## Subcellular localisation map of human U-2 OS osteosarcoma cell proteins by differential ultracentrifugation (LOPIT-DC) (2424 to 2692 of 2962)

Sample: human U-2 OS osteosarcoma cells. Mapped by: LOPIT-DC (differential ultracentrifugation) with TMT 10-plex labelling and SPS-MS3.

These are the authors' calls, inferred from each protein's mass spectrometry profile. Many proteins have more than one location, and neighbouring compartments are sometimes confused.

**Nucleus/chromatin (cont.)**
gene	accession	protein name
ZMYM4	Q5VZL5	Zinc finger MYM-type protein 4
ZNF106	Q9H2Y7	Zinc finger protein 106
ZNF12	P17014	Zinc finger protein 12
ZNF143	P52747	Zinc finger protein 143
ZNF148	Q9UQR1	Zinc finger protein 148
ZNF217	O75362	Zinc finger protein 217
ZNF24	P17028	Zinc finger protein 24
ZNF281	Q9Y2X9	Zinc finger protein 281
ZNF316	A6NFI3	Zinc finger protein 316
ZNF318	Q5VUA4	Zinc finger protein 318
ZNF326	Q5BKZ1	DBIRD complex subunit ZNF326
ZNF346	Q9UL40	Zinc finger protein 346
ZNF385A	Q96PM9	Zinc finger protein 385A
ZNF420	Q8TAQ5	Zinc finger protein 420
ZNF451	Q9Y4E5	E3 SUMO-protein ligase ZNF451
ZNF462	Q96JM2	Zinc finger protein 462
ZNF512	Q96ME7	Zinc finger protein 512
ZNF516	Q92618	Zinc finger protein 516
ZNF532	Q9HCE3	Zinc finger protein 532
ZNF574	Q6ZN55	Zinc finger protein 574
ZNF580	Q9UK33	Zinc finger protein 580
ZNF592	Q92610	Zinc finger protein 592
ZNF608	Q9ULD9	Zinc finger protein 608
ZNF609	O15014	Zinc finger protein 609
ZNF618	Q5T7W0	Zinc finger protein 618
ZNF622	Q969S3	Cytoplasmic 60S subunit biogenesis factor ZNF622
ZNF629	Q9UEG4	Zinc finger protein 629
ZNF638	Q14966	Zinc finger protein 638
ZNF687	Q8N1G0	Zinc finger protein 687
ZNF830	Q96NB3	Zinc finger protein 830
ZRSR2	Q15696	U2 small nuclear ribonucleoprotein auxiliary factor 35 kDa subunit-related protein 2

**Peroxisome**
symbol	accession	protein name	note
ABCD1	P33897	ATP-binding cassette sub-family D member 1	
ABCD3	P28288	ATP-binding cassette sub-family D member 3	
ACAA1	P09110	3-ketoacyl-CoA thiolase, peroxisomal	
ACAD11	Q709F0	Acyl-CoA dehydrogenase family member 11	
ACBD5	Q5T8D3	Acyl-CoA-binding domain-containing protein 5	
ACOT8	O14734	Acyl-coenzyme A thioesterase 8	
ACOX1	Q15067	Peroxisomal acyl-coenzyme A oxidase 1	
ACOX3	O15254	Peroxisomal acyl-coenzyme A oxidase 3	
AGPS	O00116	Alkyldihydroxyacetonephosphate synthase, peroxisomal	
CAT	P04040	Catalase	
DECR2	Q9NUI1	Peroxisomal 2,4-dienoyl-CoA reductase [(3E)-enoyl-CoA-producing]	
DHRS4	Q9BTZ2	Dehydrogenase/reductase SDR family member 4	
EHHADH	Q08426	Peroxisomal bifunctional enzyme	
FAR1	Q8WVX9	Fatty acyl-CoA reductase 1	
FKBP15	Q5T1M5	FK506-binding protein 15	annotated in UniProt as cytoplasm and cell projection
GNPAT	O15228	Dihydroxyacetone phosphate acyltransferase	
HACL1	Q9UJ83	2-hydroxyacyl-CoA lyase 1	
HSD17B4	P51659	Peroxisomal multifunctional enzyme type 2	
LONP2	Q86WA8	Lon protease homolog 2, peroxisomal	
PAFAH2	Q99487	Platelet-activating factor acetylhydrolase 2, cytoplasmic	annotated in UniProt as cytoplasm and membrane
PEX11B	O96011	Peroxisomal membrane protein 11B	
PEX12	O00623	Peroxisome assembly protein 12	
PEX14	O75381	Peroxisomal membrane protein PEX14	
PEX16	Q9Y5Y5	Peroxisomal membrane protein PEX16	
PEX2	P28328	Peroxisome biogenesis factor 2	
PEX3	P56589	Peroxisomal biogenesis factor 3	
PHYH	O14832	Phytanoyl-CoA dioxygenase, peroxisomal	
PXMP2	Q9NR77	Peroxisomal membrane protein 2	
SCP2	P22307	Sterol carrier protein 2	
SLC25A17	O43808	Peroxisomal membrane protein PMP34	
TMEM135	Q86UB9	Transmembrane protein 135	
TYSND1	Q2T9J0	Peroxisomal leader peptide-processing protease	

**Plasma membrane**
gene	accession	protein	note
ABCB1	P08183	ATP-dependent translocase ABCB1	
ABCC3	O15438	ATP-binding cassette sub-family C member 3	
ADAM17	P78536	Disintegrin and metalloproteinase domain-containing protein 17	
ADCY3	O60266	Adenylate cyclase type 3	
ADCY6	O43306	Adenylate cyclase type 6	
ADCY7	P51828	Adenylate cyclase type 7	
ADGRA3	Q8IWK6	Adhesion G protein-coupled receptor A3	
ADGRB1	O14514	Adhesion G protein-coupled receptor B1	
ADGRE5	P48960	Adhesion G protein-coupled receptor E5	
ADGRL2	O95490	Adhesion G protein-coupled receptor L2	
ADGRL3	Q9HAR2	Adhesion G protein-coupled receptor L3	
AIDA	Q96BJ3	Axin interactor, dorsalization-associated protein	
AKAP5	P24588	A-kinase anchor protein 5	
ALCAM	Q13740	CD166 antigen	
ANO6	Q4KMQ2	Anoctamin-6	
ARF6	P62330	ADP-ribosylation factor 6	
ARL15	Q9NXU5	ADP-ribosylation factor-like protein 15	
ARVCF	O00192	Splicing regulator ARVCF	
ATP1A1	P05023	Sodium/potassium-transporting ATPase subunit alpha-1	
ATP1B1	P05026	Sodium/potassium-transporting ATPase subunit beta-1	
ATP2B1	P20020	Plasma membrane calcium-transporting ATPase 1	
ATP2B4	P23634	Plasma membrane calcium-transporting ATPase 4	
ATRN	O75882	Attractin	
B2M	P61769	Beta-2-microglobulin	
BAIAP2	Q9UQB8	BAR/IMD domain-containing adapter protein 2	annotated in UniProt as cytoplasm and membrane
BCAM	P50895	Basal cell adhesion molecule	
BCL2L12	Q9HB09	Bcl-2-like protein 12	
BLTP1	Q2LD37	Bridge-like lipid transfer protein family member 1	
BSG	P35613	Basigin	
BTN2A1	Q7KYR7	Butyrophilin subfamily 2 member A1	
C1orf21	Q9H246	Uncharacterized protein C1orf21	
CACNA2D1	P54289	Voltage-dependent calcium channel subunit alpha-2/delta-1	
CACNA2D2	Q9NY47	Voltage-dependent calcium channel subunit alpha-2/delta-2	
CADM1	Q9BY67	Cell adhesion molecule 1	
CADM3	Q8N126	Cell adhesion molecule 3	
CADM4	Q8NFZ8	Cell adhesion molecule 4	
CAPN5	O15484	Calpain-5	
CASK	O14936	Peripheral plasma membrane protein CASK	
CBARP	Q8N350	Voltage-dependent calcium channel beta subunit-associated regulatory protein	
CCNY	Q8ND76	Cyclin-Y	
CCNYL1	Q8N7R7	Cyclin-Y-like protein 1	
CD151	P48509	CD151 antigen	
CD276	Q5ZPR3	CD276 antigen	
CD34	P28906	Hematopoietic progenitor cell antigen CD34	
CD40	P25942	Tumor necrosis factor receptor superfamily member 5	
CD44	P16070	CD44 antigen	
CD46	P15529	Membrane cofactor protein	annotated in UniProt as cytoplasmic vesicle and secretory vesicle
CD58	P19256	Lymphocyte function-associated antigen 3	
CD70	P32970	CD70 antigen	
CD99	P14209	CD99 antigen	
CDCA3	Q99618	Cell division cycle-associated protein 3	annotated in UniProt as cytoplasm and cytosol
CDH2	P19022	Cadherin-2	
CDH4	P55283	Cadherin-4	
CELSR2	Q9HCU4	Cadherin EGF LAG seven-pass G-type receptor 2	
CHMP6	Q96FZ7	Charged multivesicular body protein 6	annotated in UniProt as endomembrane system and endosome membrane
CNNM2	Q9H8M5	Metal transporter CNNM2	
CNNM3	Q8NE01	Metal transporter CNNM3	
CNP	P09543	2',3'-cyclic-nucleotide 3'-phosphodiesterase	
CPM	P14384	Carboxypeptidase M	
CRIP2	P52943	Cysteine-rich protein 2	
CSNK1G3	Q9Y6M4	Casein kinase I isoform gamma-3	annotated in UniProt as cytoplasm
CSPG4	Q6UVK1	Chondroitin sulfate proteoglycan 4	
CTDSP1	Q9GZU7	Carboxy-terminal domain RNA polymerase II polypeptide A small phosphatase 1	annotated in UniProt as nucleus
CTDSPL	O15194	CTD small phosphatase-like protein	annotated in UniProt as nucleus
CTNNA1	P35221	Catenin alpha-1	
CTNNB1	P35222	Catenin beta-1	
CTNND1	O60716	Catenin delta-1	
CXADR	P78310	Coxsackievirus and adenovirus receptor	
DAG1	Q14118	Dystroglycan 1	
DCBLD2	Q96PD2	Discoidin, CUB and LCCL domain-containing protein 2	
DCUN1D3	Q8IWE4	DCN1-like protein 3	
DDR2	Q16832	Discoidin domain-containing receptor 2	
DIP2C	Q9Y2E4	Disco-interacting protein 2 homolog C	
DNASE1L1	P49184	Deoxyribonuclease-1-like 1	annotated in UniProt as endoplasmic reticulum
DSG2	Q14126	Desmoglein-2	
EFNB1	P98172	Ephrin-B1	
EFR3A	Q14156	Protein EFR3 homolog A	
EGFR	P00533	Epidermal growth factor receptor	
ELFN1	P0C7U0	Protein ELFN1	
ELFN2	Q5R3F8	Protein phosphatase 1 regulatory subunit 29	
EMB	Q6PCB8	Embigin	
ENPP1	P22413	Ectonucleotide pyrophosphatase/phosphodiesterase family member 1	
EPB41L1	Q9H4G0	Band 4.1-like protein 1	annotated in UniProt as cytoplasm and cytoskeleton
EPB41L3	Q9Y2J2	Band 4.1-like protein 3	
EPB41L5	Q9HCM4	Band 4.1-like protein 5	
EPHA2	P29317	Ephrin type-A receptor 2	
EPHB2	P29323	Ephrin type-B receptor 2	
EPHB3	P54753	Ephrin type-B receptor 3	
EPHB4	P54760	Ephrin type-B receptor 4	
ERBB2	P04626	Receptor tyrosine-protein kinase erbB-2	
ERBIN	Q96RT1	Erbin	
EZR	P15311	Ezrin	
FAM171A1	Q5VUB5	Protein FAM171A1	
FAM171A2	A8MVW0	Protein FAM171A2	
FAM234A	Q9H0X4	Protein FAM234A	
FARP1	Q9Y4F1	FERM, ARHGEF and pleckstrin domain-containing protein 1	
FARP2	O94887	FERM, ARHGEF and pleckstrin domain-containing protein 2	
FAS	P25445	Tumor necrosis factor receptor superfamily member 6	
FBXL20	Q96IG2	F-box/LRR-repeat protein 20	annotated in UniProt as cytoplasm
FERMT2	Q96AC1	Fermitin family homolog 2	
FRMD5	Q7Z6J6	FERM domain-containing protein 5	
FRMD8	Q9BZ67	FERM domain-containing protein 8	
FRS2	Q8WU20	Fibroblast growth factor receptor substrate 2	annotated in UniProt as endomembrane system
FZD2	Q14332	Frizzled-2	
GAP43	P17677	Neuromodulin	
GGT1	P19440	Glutathione hydrolase 1 proenzyme	
GLIPR2	Q9H4G4	Golgi-associated plant pathogenesis-related protein 1	annotated in UniProt as Golgi
GNA11	P29992	Guanine nucleotide-binding protein subunit alpha-11	
GNA12	Q03113	Guanine nucleotide-binding protein subunit alpha-12	
GNA13	Q14344	Guanine nucleotide-binding protein subunit alpha-13	
GNAI1	P63096	Guanine nucleotide-binding protein G(i) subunit alpha-1	
GNAI2	P04899	Guanine nucleotide-binding protein G(i) subunit alpha-2	
GNAI3	P08754	Guanine nucleotide-binding protein G(i) subunit alpha-3	
GNAO1	P09471	Guanine nucleotide-binding protein G(o) subunit alpha	
GNAS	P63092	Guanine nucleotide-binding protein G(s) subunit alpha isoforms short	
GNAZ	P19086	Guanine nucleotide-binding protein G(z) subunit alpha	
GNB1	P62873	Guanine nucleotide-binding protein G(I)/G(S)/G(T) subunit beta-1	
GNB2	P62879	Guanine nucleotide-binding protein G(I)/G(S)/G(T) subunit beta-2	
GNB4	Q9HAV0	Guanine nucleotide-binding protein subunit beta-4	
GNG12	Q9UBI6	Guanine nucleotide-binding protein G(I)/G(S)/G(O) subunit gamma-12	
GNG2	P59768	Guanine nucleotide-binding protein G(I)/G(S)/G(O) subunit gamma-2	
GNG5	P63218	Guanine nucleotide-binding protein G(I)/G(S)/G(O) subunit gamma-5	
GNG7	O60262	Guanine nucleotide-binding protein G(I)/G(S)/G(O) subunit gamma-7	
GPRC5A	Q8NFJ5	Retinoic acid-induced protein 3	
GPRIN1	Q7Z2K8	G protein-regulated inducer of neurite outgrowth 1	
HLA-F	P30511	HLA class I histocompatibility antigen, alpha chain F	
HPX	P02790	Hemopexin	
IGF1R	P08069	Insulin-like growth factor 1 receptor	
IGLON5	A6NGN9	IgLON family member 5	
IGSF3	O75054	Immunoglobulin superfamily member 3	
IL1RAP	Q9NPH3	Interleukin-1 receptor accessory protein	
ILDR2	Q71H61	Immunoglobulin-like domain-containing receptor 2	
INPP5A	Q14642	Inositol polyphosphate-5-phosphatase A	
INSR	P06213	Insulin receptor	
ITGA1	P56199	Integrin alpha-1	
ITGA2	P17301	Integrin alpha-2	
ITGA3	P26006	Integrin alpha-3	
ITGA5	P08648	Integrin alpha-5	
ITGA7	Q13683	Integrin alpha-7	
ITGAV	P06756	Integrin alpha-V	
ITGB1	P05556	Integrin beta-1	
ITGB3	P05106	Integrin beta-3	
ITGB4	P16144	Integrin beta-4	
ITGB5	P18084	Integrin beta-5	
ITM2B	Q9Y287	Integral membrane protein 2B	
JAK1	P23458	Tyrosine-protein kinase JAK1	annotated in UniProt as endomembrane system
JUP	P14923	Junction plakoglobin	
KIAA1549L	Q6ZVL6	UPF0606 protein KIAA1549L	
KIRREL1	Q96J84	Kin of IRRE-like protein 1	
KRAS	P01116	GTPase KRas	
L1CAM	P32004	Neural cell adhesion molecule L1	
LAT2	Q9GZY6	Linker for activation of T-cells family member 2	
LGALS8	O00214	Galectin-8	annotated in UniProt as cytoplasmic vesicle and cytoplasm
LITAF	Q99732	Lipopolysaccharide-induced tumor necrosis factor-alpha factor	
LRIG1	Q96JA1	Leucine-rich repeats and immunoglobulin-like domains protein 1	
LRRC1	Q9BTT6	Leucine-rich repeat-containing protein 1	annotated in UniProt as cytoplasm and membrane
LRRC15	Q8TF66	Leucine-rich repeat-containing protein 15	
LRRC4B	Q9NT99	Leucine-rich repeat-containing protein 4B	
LRRC57	Q8N9N7	Leucine-rich repeat-containing protein 57	
LRRC8A	Q8IWT6	Volume-regulated anion channel subunit LRRC8A	
LRRC8C	Q8TDW0	Volume-regulated anion channel subunit LRRC8C	
LRRC8E	Q6NSJ5	Volume-regulated anion channel subunit LRRC8E	
LSAMP	Q13449	Limbic system-associated membrane protein	
LSR	Q86X29	Lipolysis-stimulated lipoprotein receptor	
LY6H	O94772	Lymphocyte antigen 6H	
MCAM	P43121	Cell surface glycoprotein MUC18	
MELTF	P08582	Melanotransferrin	
MET	P08581	Hepatocyte growth factor receptor	
MICA	Q29983	MHC class I polypeptide-related sequence A	
MICB	Q29980	MHC class I polypeptide-related sequence B	
MPP7	Q5T2T1	MAGUK p55 subfamily member 7	
MPZL1	O95297	Myelin protein zero-like protein 1	
MYO1B	O43795	Unconventional myosin-Ib	
MYO1C	O00159	Unconventional myosin-Ic	annotated in UniProt as cytoplasm and nucleus
MYO1D	O94832	Unconventional myosin-Id	annotated in UniProt as cytoplasm and perikaryon
NCAM1	P13591	Neural cell adhesion molecule 1	
NECTIN2	Q92692	Nectin-2	
NECTIN3	Q9NQS3	Nectin-3	
NEGR1	Q7Z3B1	Neuronal growth regulator 1	
NF2	P35240	Merlin	annotated in UniProt as cell projection and filopodium membrane
NHERF1	O14745	Na(+)/H(+) exchange regulatory cofactor NHE-RF1	
NHSL3	Q9P206	NHS-like protein 3	
NOTCH1	P46531	Neurogenic locus notch homolog protein 1	
NOTCH2	Q04721	Neurogenic locus notch homolog protein 2	
NPR2	P20594	Atrial natriuretic peptide receptor 2	
NPTN	Q9Y639	Neuroplastin	
NRAS	P01111	GTPase NRas	
NRP1	O14786	Neuropilin-1	
NTM	Q9P121	Neurotrimin	
NUDT19	A8MXV4	Acyl-coenzyme A diphosphatase NUDT19	annotated in UniProt as peroxisome
OCC1	Q8TAD7	Overexpressed in colon carcinoma 1 protein	
OCLN	Q16625	Occludin	
PALM	O75781	Paralemmin-1	
PALM3	A6NDB9	Paralemmin-3	
PALS2	Q9NZW5	Protein PALS2	
PCNX1	Q96RV3	Pecanex-like protein 1	
PCNX3	Q9H6A9	Pecanex-like protein 3	
PDGFRB	P09619	Platelet-derived growth factor receptor beta	
PIEZO1	Q92508	Piezo-type mechanosensitive ion channel component 1	
PKP2	Q99959	Plakophilin-2	
PKP4	Q99569	Plakophilin-4	
PLCB1	Q9NQ66	1-phosphatidylinositol 4,5-bisphosphate phosphodiesterase beta-1	annotated in UniProt as nucleus and cytoplasm
PLCD3	Q8N3E9	1-phosphatidylinositol 4,5-bisphosphate phosphodiesterase delta-3	
PLD2	O14939	Phospholipase D2	
PLXNA1	Q9UIW2	Plexin-A1	
PLXNB1	O43157	Plexin-B1	